== Ubiquitin-like protein NEDD8 (NEDD8) in Gallus gallus ==

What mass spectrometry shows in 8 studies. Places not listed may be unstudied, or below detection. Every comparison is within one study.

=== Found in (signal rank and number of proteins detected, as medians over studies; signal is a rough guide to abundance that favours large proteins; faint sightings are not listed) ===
• midbrain | #210 of 5800 (1 study)
• brain | #340 of 6300 (1 study)
• chondrogenic micromass culture | #880 of 5900 (1 study)
• liver | #1300 of 5300 (1 study)
• DT40 cells | #2100 of 5100 (2 studies, 1900 to 2300)
• embryonic fibroblasts | #1500 of 2300 (1 study)

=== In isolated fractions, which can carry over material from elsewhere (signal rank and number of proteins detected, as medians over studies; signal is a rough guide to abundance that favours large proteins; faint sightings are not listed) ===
• DT40 cells, chromatin | #1600 of 5700 (1 study)

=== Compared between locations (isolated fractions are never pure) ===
• Gallus gallus embryo cells | migrasomes (collagen) vs cell body | 1.6× lower (n=3)
• Gallus gallus embryo cells | migrasomes (trypsin) vs cell body | 2× lower (n=2)